Dmel\CG17187 (DnaJ homolog subfamily C member 17) in Drosophila melanogaster

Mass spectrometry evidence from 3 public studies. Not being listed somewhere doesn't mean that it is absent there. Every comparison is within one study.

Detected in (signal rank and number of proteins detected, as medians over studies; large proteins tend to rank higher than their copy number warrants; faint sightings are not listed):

S2R+ cells | no. 2300 of 4200 (1 study)

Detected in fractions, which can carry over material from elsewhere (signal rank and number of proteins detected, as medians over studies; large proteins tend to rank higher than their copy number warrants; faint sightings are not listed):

L2-4 cells, chromatin | no. 480 of 3400 (1 study)

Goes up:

Fl(2)d knockdown vs lacZ control knockdown — Drosophila S2R+ cells — 1.5x (n=4)
Virilizer knockdown vs lacZ control knockdown — Drosophila S2R+ cells — 1.5x (n=4)
RpS3 heterozygous mutant vs wild type — wing imaginal discs of third-instar larvae of Drosophila melanogaster — 1.9x (n=3)